# HexCer 18:1;O3/24:1;O

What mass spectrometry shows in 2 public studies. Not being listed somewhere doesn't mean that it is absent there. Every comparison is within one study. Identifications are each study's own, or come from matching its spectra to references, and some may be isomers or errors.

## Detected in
aerial parts (Arabidopsis thaliana): 1 study
shoot (Arabidopsis thaliana): 1 study
leaf (Lactuca sativa): 1 study
leaf (Ocimum basilicum): 1 study